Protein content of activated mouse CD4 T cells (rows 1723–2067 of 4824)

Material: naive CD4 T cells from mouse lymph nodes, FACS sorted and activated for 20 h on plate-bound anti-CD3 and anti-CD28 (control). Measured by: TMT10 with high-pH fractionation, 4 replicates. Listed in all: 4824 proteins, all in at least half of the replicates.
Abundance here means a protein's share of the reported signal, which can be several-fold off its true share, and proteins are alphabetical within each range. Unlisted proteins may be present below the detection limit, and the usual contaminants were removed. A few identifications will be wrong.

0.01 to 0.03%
Symbol	Protein id	Name
Aak1	Q3UHJ0	AP2-associated protein kinase 1
Abcb7	Q61102	Iron-sulfur clusters transporter ABCB7, mitochondrial
Abi1	Q8CBW3	Abl interactor 1
Abr	Q5SSL4	Active breakpoint cluster region-related protein
Abt1	Q9QYL7	Activator of basal transcription 1
Acat1	Q8QZT1	Acetyl-CoA acetyltransferase, mitochondrial
Acbd3	Q8BMP6	Golgi resident protein GCP60
Adam10	O35598	Disintegrin and metalloproteinase domain-containing protein 10
Adam17	Q9Z0F8	Disintegrin and metalloproteinase domain-containing protein 17
Afg3l1	Q920A7	Mitochondrial inner membrane m-AAA protease component AFG3L1
Agap2	Q3UHD9	Arf-GAP with GTPase, ANK repeat and PH domain-containing protein 2
Ahcyl1	Q80SW1	S-adenosylhomocysteine hydrolase-like protein 1
Akr1a1	Q9JII6	Aldo-keto reductase family 1 member A1
Aldh3a2	P47740	Aldehyde dehydrogenase family 3 member A2
Appl1	Q8K3H0	DCC-interacting protein 13-alpha
Arih2	Q9Z1K6	E3 ubiquitin-protein ligase ARIH2
Arl6ip5	Q8R5J9	PRA1 family protein 3
Armc8	Q9DBR3	Armadillo repeat-containing protein 8
Armt1	A6H630	Damage-control phosphatase ARMT1
Ascc3	E9PZJ8	Activating signal cointegrator 1 complex subunit 3
Atp6v0a2	P15920	V-type proton ATPase 116 kDa subunit a 2
Auh	Q9JLZ3	Methylglutaconyl-CoA hydratase, mitochondrial
Aup1	P70295	Lipid droplet-regulating VLDL assembly factor AUP1
Babam2	Q8K3W0	BRISC and BRCA1-A complex member 2
Bcat1	P24288	Branched-chain-amino-acid aminotransferase, cytosolic
Bcl2l1	Q64373	Bcl-2-like protein 1
Bend3	Q6PAL0	BEN domain-containing protein 3
Brd7	O88665	Bromodomain-containing protein 7
Brf1	Q8CFK2	Transcription factor IIIB 90 kDa subunit
Btla	Q7TSA3	B- and T-lymphocyte attenuator
Bub1b	Q9Z1S0	Mitotic checkpoint serine/threonine-protein kinase BUB1 beta
Bzw2	Q91VK1	eIF5-mimic protein 1
Cand2	Q6ZQ73	Cullin-associated NEDD8-dissociated protein 2
Caprin1	Q60865	Caprin-1
Carm1	Q9WVG6	Histone-arginine methyltransferase CARM1
Casp3	P70677	Caspase-3
Ccdc43	Q9CR29	Coiled-coil domain-containing protein 43
Cd28	P31041	T-cell-specific surface glycoprotein CD28
Cdc16	Q8R349	Cell division cycle protein 16 homolog
Cdc45	Q9Z1X9	Cell division control protein 45 homolog
Cdipt	Q8VDP6	CDP-diacylglycerol--inositol 3-phosphatidyltransferase
Cdkal1	Q91WE6	Threonylcarbamoyladenosine tRNA methylthiotransferase
Cdkn2aip	Q8BI72	CDKN2A-interacting protein
Cdt1	Q8R4E9	DNA replication factor Cdt1
Cep135	Q6P5D4	Centrosomal protein of 135 kDa
Chtop	Q9CY57	Chromatin target of PRMT1 protein
Cmas	Q99KK2	N-acylneuraminate cytidylyltransferase
Cnn3	Q9DAW9	Calponin-3
Cog3	Q8CI04	Conserved oligomeric Golgi complex subunit 3
Cops5	O35864	COP9 signalosome complex subunit 5
Csnk1d	Q9DC28	Casein kinase I isoform delta
Cstf2	Q8BIQ5	Cleavage stimulation factor subunit 2
Ctc1	Q5SUQ9	CST complex subunit CTC1
Ctps2	P70303	CTP synthase 2
Cul4b	A2A432	Cullin-4B
Cwc27	Q3TKY6	Spliceosome-associated protein CWC27 homolog
Cyria	Q8BHZ0	CYFIP-related Rac1 interactor A
Dcaf8	Q8N7N5	DDB1- and CUL4-associated factor 8
Dcp1a	Q91YD3	mRNA-decapping enzyme 1A
Ddi2	A2ADY9	Protein DDI1 homolog 2
Ddx20	Q9JJY4	Probable ATP-dependent RNA helicase DDX20
Ddx49	Q4FZF3	Probable ATP-dependent RNA helicase DDX49
Ddx55	Q6ZPL9	ATP-dependent RNA helicase DDX55
Dennd2d	Q91VV4	DENN domain-containing protein 2D
Dffb	O54788	DNA fragmentation factor subunit beta
Dhodh	O35435	Dihydroorotate dehydrogenase (quinone), mitochondrial
Dhrs1	Q99L04	Dehydrogenase/reductase SDR family member 1
Dis3l2	Q8CI75	DIS3-like exonuclease 2
Dnaaf5	B9EJR8	Dynein axonemal assembly factor 5
Dnajb1	Q9QYJ3	DnaJ homolog subfamily B member 1
Dnajc21	E9Q8D0	DnaJ homolog subfamily C member 21
Dnpep	Q9Z2W0	Aspartyl aminopeptidase
Dpp4	P28843	Dipeptidyl peptidase 4
Drosha	Q5HZJ0	Ribonuclease 3
Dtd1	Q9DD18	D-aminoacyl-tRNA deacylase 1
Dyrk1a/Dyrk1b	Q61214	Dual specificity tyrosine-phosphorylation-regulated kinase 1A
Eif3h	Q91WK2	Eukaryotic translation initiation factor 3 subunit H
Eif5	P59325	Eukaryotic translation initiation factor 5
Elp5	Q99L85	Elongator complex protein 5
Emb	P21995	Embigin
Ep300	B2RWS6	Histone acetyltransferase p300
Ercc6l	Q8BHK9	DNA excision repair protein ERCC-6-like
Erp29	P57759	Endoplasmic reticulum resident protein 29
Esf1	Q3V1V3	ESF1 homolog
Etnk1	Q9D4V0	Ethanolamine kinase 1
Ets1	P27577	Protein C-ets-1
Ewsr1	Q61545	RNA-binding protein EWS
Exoc2	Q9D4H1	Exocyst complex component 2
Exoc3	Q6KAR6	Exocyst complex component 3
Exoc7	O35250	Exocyst complex component 7
Faah	O08914	Fatty-acid amide hydrolase 1
Fam50a	Q9WV03	Protein FAM50A
Fbxo38	Q8BMI0	F-box only protein 38
Fig4	Q91WF7	Polyphosphoinositide phosphatase
Fip1l1	Q9D824	Pre-mRNA 3'-end-processing factor FIP1
Fnbp4	Q6ZQ03	Formin-binding protein 4
Frmd8	Q3UFK8	FERM domain-containing protein 8
Fto	Q8BGW1	Alpha-ketoglutarate-dependent dioxygenase FTO
Gaa	P70699	Lysosomal alpha-glucosidase
Gabpb1	Q00420	GA-binding protein subunit beta-1
Galnt1	O08912	Polypeptide N-acetylgalactosaminyltransferase 1
Gfm2	Q8R2Q4	Ribosome-releasing factor 2, mitochondrial
Gimap5	Q8BWF2	GTPase IMAP family member 5
Gimap8	Q75N62	GTPase IMAP family member 8
Gmppa	Q922H4	Mannose-1-phosphate guanylyltransferase regulatory subunit alpha
Gmppb	Q8BTZ7	Mannose-1-phosphate guanylyltransferase catalytic subunit beta
Gnl3l	Q6PGG6	Guanine nucleotide-binding protein-like 3-like protein
Gpd1l	Q3ULJ0	Glycerol-3-phosphate dehydrogenase 1-like protein
Gramd4	Q8CB44	GRAM domain-containing protein 4
Grap2	O89100	GRB2-related adaptor protein 2
Gsk3a	Q2NL51	Glycogen synthase kinase-3 alpha
H1-2	P15864	Histone H1.2
Hacd3	Q8K2C9	Very-long-chain (3R)-3-hydroxyacyl-CoA dehydratase 3
Hgh1	Q8C3I8	Protein HGH1 homolog
Hgs	Q99LI8	Hepatocyte growth factor-regulated tyrosine kinase substrate
Hmg20a	Q9DC33	High mobility group protein 20A
Hspa14	Q99M31	Heat shock 70 kDa protein 14
Igbp1	Q61249	Immunoglobulin-binding protein 1
Ikbkg	O88522	NF-kappa-B essential modulator
Ikzf3	O08900	Zinc finger protein Aiolos
Impdh1	P50096	Inosine-5'-monophosphate dehydrogenase 1
Incenp	Q9WU62	Inner centromere protein
Inpp4b	Q6P1Y8	Type II inositol 3,4-bisphosphate 4-phosphatase
Ints10	Q8K2A7	Integrator complex subunit 10
Ints6	Q6PCM2	Integrator complex subunit 6
Irf2bp1	Q8R3Y8	Interferon regulatory factor 2-binding protein 1
Irgm1	Q60766	Immunity-related GTPase family M protein 1
Isca2	Q9DCB8	Iron-sulfur cluster assembly 2 homolog, mitochondrial
Isy1	Q69ZQ2	Pre-mRNA-splicing factor ISY1 homolog
Itk	Q03526	Tyrosine-protein kinase ITK/TSK
Jmy	Q9QXM1	Junction-mediating and -regulatory protein
Kat7	Q5SVQ0	Histone acetyltransferase KAT7
Kif15	Q6P9L6	Kinesin-like protein KIF15
Kif16b	B1AVY7	Kinesin-like protein KIF16B
Kif1b/Kif1a	Q60575	Kinesin-like protein KIF1B
Kif3b/Kif3c	Q61771	Kinesin-like protein KIF3B
Kifbp	Q6ZPU9	KIF-binding protein
Klc4	Q9DBS5	Kinesin light chain 4
Knop1	Q9Z2Q2	Lysine-rich nucleolar protein 1
Kpna6	O35345	Importin subunit alpha-7
Ktn1	Q61595	Kinectin
Lag3	Q61790	Lymphocyte activation gene 3 protein
Larp4b	Q6A0A2	La-related protein 4B
Lims1	Q99JW4	LIM and senescent cell antigen-like-containing domain protein 1
Lnpk	Q7TQ95	Endoplasmic reticulum junction formation protein lunapark
Lrch1	P62046	Leucine-rich repeat and calponin homology domain-containing protein 1
Lsm8	Q6ZWM4	U6 snRNA-associated Sm-like protein LSm8
Ltn1	Q6A009	E3 ubiquitin-protein ligase listerin
Luc7l3	Q5SUF2	Luc7-like protein 3
Magt1	Q9CQY5	Dolichyl-diphosphooligosaccharide--protein glycosyltransferase subunit MAGT1
Man1a1	P45700	Mannosyl-oligosaccharide 1,2-alpha-mannosidase IA
Map2k2	Q63932	Dual specificity mitogen-activated protein kinase kinase 2
Map4k1	P70218	Mitogen-activated protein kinase kinase kinase kinase 1
Mapk14	P47811	Mitogen-activated protein kinase 14
Mark2	Q05512	Serine/threonine-protein kinase MARK2
Mbd2	Q9Z2E1	Methyl-CpG-binding domain protein 2
Mcm10	Q0VBD2	Protein MCM10 homolog
Med12	A2AGH6	Mediator of RNA polymerase II transcription subunit 12
Men1	O88559	Menin
Mff	Q6PCP5	Mitochondrial fission factor
Morf4l1	P60762	Mortality factor 4-like protein 1
Mpp1	P70290	55 kDa erythrocyte membrane protein
Mrpl13	Q9D1P0	Large ribosomal subunit protein uL13m
Mrpl18	Q9CQL5	Large ribosomal subunit protein uL18m
Mrpl2	Q9D773	Large ribosomal subunit protein uL2m
Mrpl24	Q9CQ06	Large ribosomal subunit protein uL24m
Mrpl28	Q9D1B9	Large ribosomal subunit protein bL28m
Mrpl44	Q9CY73	Large ribosomal subunit protein mL44
Mrps35	Q8BJZ4	Small ribosomal subunit protein mS35
Mta1	Q8K4B0	Metastasis-associated protein MTA1
Mthfd2	P18155	Bifunctional methylenetetrahydrofolate dehydrogenase/cyclohydrolase, mitochondrial
Mtmr9	Q9Z2D0	Myotubularin-related protein 9
Myo5a	Q99104	Unconventional myosin-Va
Naa10	Q9QY36	N-alpha-acetyltransferase 10
Nck1	Q99M51	SH2/SH3 adapter protein Nck1
Ncln	Q8VCM8	BOS complex subunit NCLN
Ncor2	Q9WU42	Nuclear receptor corepressor 2
Ndufa10	Q99LC3	NADH dehydrogenase [ubiquinone] 1 alpha subcomplex subunit 10, mitochondrial
Nemf	Q8CCP0	Ribosome quality control complex subunit NEMF
Nfatc2	Q60591	Nuclear factor of activated T-cells, cytoplasmic 2
Ngly1	Q9JI78	Peptide-N(4)-(N-acetyl-beta-glucosaminyl)asparagine amidase
Nhlrc2	Q8BZW8	NHL repeat-containing protein 2
Nit2	Q9JHW2	Omega-amidase NIT2
Nkrf	Q8BY02	NF-kappa-B-repressing factor
Nom1	Q3UFM5	Nucleolar MIF4G domain-containing protein 1
Npepl1	Q6NSR8	Probable aminopeptidase NPEPL1
Nsmce1	Q9D720	Non-structural maintenance of chromosomes element 1 homolog
Odr4	Q4PJX1	Protein odr-4 homolog
Opa1	P58281	Dynamin-like GTPase OPA1, mitochondrial
Osbp	Q3B7Z2	Oxysterol-binding protein 1
Otub1	Q7TQI3	Ubiquitin thioesterase OTUB1
Otud6b	Q8K2H2	Deubiquitinase OTUD6B
Otulin	Q3UCV8	Ubiquitin thioesterase otulin
Pak2	Q8CIN4	Serine/threonine-protein kinase PAK 2
Pank3	Q8R2W9	Pantothenate kinase 3
Pbrm1	Q8BSQ9	Protein polybromo-1
Pdcl	Q9DBX2	Phosducin-like protein
Pdcl3	Q8BVF2	Phosducin-like protein 3
Pelo	Q80X73	Protein pelota homolog
Phf10	Q9D8M7	PHD finger protein 10
Phf2	Q9WTU0	Lysine-specific demethylase PHF2
Picalm	Q7M6Y3	Phosphatidylinositol-binding clathrin assembly protein
Pik3c3	Q6PF93	Phosphatidylinositol 3-kinase catalytic subunit type 3
Pip4k2a	O70172	Phosphatidylinositol 5-phosphate 4-kinase type-2 alpha
Pitpnm1	O35954	Membrane-associated phosphatidylinositol transfer protein 1
Pitrm1	Q8K411	Presequence protease, mitochondrial
Pld3	O35405	5'-3' exonuclease PLD3
Pno1	Q9CPS7	RNA-binding protein PNO1
Pnpt1	Q8K1R3	Polyribonucleotide nucleotidyltransferase 1, mitochondrial
Ppa1	Q9D819	Inorganic pyrophosphatase
Ppig	A2AR02	Peptidyl-prolyl cis-trans isomerase G
Ppm1a	P49443	Protein phosphatase 1A
Ppp1r12c	Q3UMT1	Protein phosphatase 1 regulatory subunit 12C
Ppp1r8	Q8R3G1	Nuclear inhibitor of protein phosphatase 1
Prdx6	O08709	Peroxiredoxin-6
Prkcd	P28867	Protein kinase C delta type
Prpsap1	Q9D0M1	Phosphoribosyl pyrophosphate synthase-associated protein 1
Prpsap2	Q8R574	Phosphoribosyl pyrophosphate synthase-associated protein 2
Psme2	P97372	Proteasome activator complex subunit 2
Ptges3	Q9R0Q7	Prostaglandin E synthase 3
Ptpn23	Q6PB44	Tyrosine-protein phosphatase non-receptor type 23
Ptpn7	Q8BUM3	Tyrosine-protein phosphatase non-receptor type 7
Pwwp3a	Q6DID5	PWWP domain-containing DNA repair factor 3A
Rab3gap1	Q80UJ7	Rab3 GTPase-activating protein catalytic subunit
Rab4b/Rab4a	Q91ZR1	Ras-related protein Rab-4B
Rabgap1	A2AWA9	Rab GTPase-activating protein 1
Rabl6	Q5U3K5	Rab-like protein 6
Rad54l2	Q99NG0	Helicase ARIP4
Rbm45	Q8BHN5	RNA-binding protein 45
Rbpj	P31266	Recombining binding protein suppressor of hairless
Rdx	P26043	Radixin
Rfc5	Q9D0F6	Replication factor C subunit 5
Rftn1	Q6A0D4	Raftlin
Rin3	P59729	Ras and Rab interactor 3
Riok2	Q9CQS5	Serine/threonine-protein kinase RIO2
Riox1	Q9JJF3	Ribosomal oxygenase 1
Ripk3	Q9QZL0	Receptor-interacting serine/threonine-protein kinase 3
Ripor2	Q80U16	Rho family-interacting cell polarization regulator 2
Rnf2	Q9CQJ4	E3 ubiquitin-protein ligase RING2
Rnf25	Q9QZR0	E3 ubiquitin-protein ligase RNF25
Rnps1	Q99M28	RNA-binding protein with serine-rich domain 1
Rprd1b	Q9CSU0	Regulation of nuclear pre-mRNA domain-containing protein 1B
Rps24	P62849	Small ribosomal subunit protein eS24
Rps26	P62855	Small ribosomal subunit protein eS26
Rps29	P62274	Small ribosomal subunit protein uS14
Samm50	Q8BGH2	Sorting and assembly machinery component 50 homolog
Sap130	Q8BIH0	Histone deacetylase complex subunit SAP130
Sbds	P70122	Ribosome maturation protein SBDS
Scaf8	Q6DID3	SR-related and CTD-associated factor 8
Scamp3	O35609	Secretory carrier-associated membrane protein 3
Sdad1	Q80UZ2	Protein SDA1 homolog
Sec23ip	Q6NZC7	SEC23-interacting protein
Sec61a1	P61620	Protein transport protein Sec61 subunit alpha isoform 1
Sec63	Q8VHE0	Translocation protein SEC63 homolog
Seh1l	Q8R2U0	Nucleoporin SEH1
Selenoo	Q9DBC0	Protein adenylyltransferase SelO, mitochondrial
Sesn3	Q9CYP7	Sestrin-3
Sh2d2a	Q9QXK9	SH2 domain-containing protein 2A
Skap1	Q3UUV5	Src kinase-associated phosphoprotein 1
Slc25a4	P48962	ADP/ATP translocase 1
Slc29a1	Q9JIM1	Equilibrative nucleoside transporter 1
Slc7a5	Q9Z127	Large neutral amino acids transporter small subunit 1
Slc7a6os	Q7TPE5	Probable RNA polymerase II nuclear localization protein SLC7A6OS
Smarcb1	Q9Z0H3	SWI/SNF-related matrix-associated actin-dependent regulator of chromatin subfamily B member 1
Smarce1	O54941	SWI/SNF-related matrix-associated actin-dependent regulator of chromatin subfamily E member 1
Smc5	Q8CG46	Structural maintenance of chromosomes protein 5
Smg9	Q9DB90	Nonsense-mediated mRNA decay factor SMG9
Smyd5	Q3TYX3	Protein-lysine N-trimethyltransferase SMYD5
Snip1	Q8BIZ6	Smad nuclear-interacting protein 1
Snrpf	P62307	Small nuclear ribonucleoprotein F
Snx9	Q91VH2	Sorting nexin-9
Spag9	Q58A65	C-Jun-amino-terminal kinase-interacting protein 4
Spart	Q8R1X6	Spartin
Spast	Q9QYY8	Spastin
Spn	P15702	Leukosialin
Spty2d1	Q68FG3	Protein SPT2 homolog
Sqor	Q9R112	Sulfide:quinone oxidoreductase, mitochondrial
Srbd1	Q497V5	S1 RNA-binding domain-containing protein 1
Srsf4	Q8VE97	Serine/arginine-rich splicing factor 4
Ssr1	Q9CY50	Translocon-associated protein subunit alpha
Ssu72	Q9CY97	RNA polymerase II subunit A C-terminal domain phosphatase SSU72
Stat4	P42228	Signal transducer and activator of transcription 4
Stk38	Q91VJ4	Serine/threonine-protein kinase 38
Strbp	Q91WM1	Spermatid perinuclear RNA-binding protein
Stx11	Q9D3G5	Syntaxin-11
Stx5	Q8K1E0	Syntaxin-5
Supv3l1	Q80YD1	ATP-dependent RNA helicase SUPV3L1, mitochondrial
Taf5	Q8C092	Transcription initiation factor TFIID subunit 5
Taf6l	Q8R2K4	TAF6-like RNA polymerase II p300/CBP-associated factor-associated factor 65 kDa subunit 6L
Tardbp	Q921F2	TAR DNA-binding protein 43
Tars2	Q3UQ84	Threonine--tRNA ligase, mitochondrial
Tbce	Q8CIV8	Tubulin-specific chaperone E
Tbl1xr1	Q8BHJ5	F-box-like/WD repeat-containing protein TBL1XR1
Tcf7	Q00417	Transcription factor 7
Tdrp	Q8C5P7	Testis development-related protein
Tent4b	Q68ED3	Terminal nucleotidyltransferase 4B
Tgs1	Q923W1	Trimethylguanosine synthase
Themis	Q8BGW0	Protein THEMIS
Thy1	P01831	Thy-1 membrane glycoprotein
Tle3	Q08122	Transducin-like enhancer protein 3
Tmc6	Q7TN60	Transmembrane channel-like protein 6
Tmc8	Q7TN58	Transmembrane channel-like protein 8
Tmem131	O70472	Transmembrane protein 131
Tmem131l	Q3U3D7	Transmembrane protein 131-like
Tmem209	Q8BRG8	Transmembrane protein 209
Tmub1	Q9JMG3	Transmembrane and ubiquitin-like domain-containing protein 1
Tomm40	Q9QYA2	Mitochondrial import receptor subunit TOM40 homolog
Top3b	Q9Z321	DNA topoisomerase 3-beta-1
Tprg1l	Q9DBS2	Tumor protein p63-regulated gene 1-like protein
Trim32	Q8CH72	E3 ubiquitin-protein ligase TRIM32
Trim33	Q99PP7	E3 ubiquitin-protein ligase TRIM33
Trmt1l	A2RSY6	tRNA (guanine(27)-N(2))-dimethyltransferase
Tsen54	Q8C2A2	tRNA-splicing endonuclease subunit Sen54
Ttc38	A3KMP2	Tetratricopeptide repeat protein 38
Tut4	B2RX14	Terminal uridylyltransferase 4
Twf1	Q91YR1	Twinfilin-1
Tyms	P07607	Thymidylate synthase
Ubac2	Q8R1K1	Ubiquitin-associated domain-containing protein 2
Ubap2l	Q80X50	Ubiquitin-associated protein 2-like
Ube2n	P61089	Ubiquitin-conjugating enzyme E2 N
Uqcrfs1	Q9CR68	Cytochrome b-c1 complex subunit Rieske, mitochondrial
Urod	P70697	Uroporphyrinogen decarboxylase
Usp38	Q8BW70	Ubiquitin carboxyl-terminal hydrolase 38
Vars2	Q3U2A8	Valine--tRNA ligase, mitochondrial
Vdac2	Q60930	Non-selective voltage-gated ion channel VDAC2
Virma	A2AIV2	Protein virilizer homolog
Vps26a	P40336	Vacuolar protein sorting-associated protein 26A
Vps33a	Q9D2N9	Vacuolar protein sorting-associated protein 33A
Vps35l	Q8BWQ6	VPS35 endosomal protein-sorting factor-like
Vps52	Q8C754	Vacuolar protein sorting-associated protein 52 homolog
Vrk3	Q8K3G5	Serine/threonine-protein kinase VRK3
Wdr11	Q8K1X1	WD repeat-containing protein 11
Wdr76	A6PWY4	WD repeat-containing protein 76
Wrnip1	Q91XU0	ATPase WRNIP1
Xpnpep1	Q6P1B1	Xaa-Pro aminopeptidase 1
Xrcc1	Q60596	DNA repair protein XRCC1
Xrn1	P97789	5'-3' exoribonuclease 1
Ybx3	Q9JKB3	Y-box-binding protein 3
Ythdc2	B2RR83	3'-5' RNA helicase YTHDC2
Ywhah	P68510	14-3-3 protein eta
Zc3h11a	Q6NZF1	Zinc finger CCCH domain-containing protein 11A
Zcchc7	B1AX39	Zinc finger CCHC domain-containing protein 7
Zmym4	A2A791	Zinc finger MYM-type protein 4
Znf622	Q91VY9	Cytoplasmic 60S subunit biogenesis factor ZNF622
Znfx1	Q8R151	NFX1-type zinc finger-containing protein 1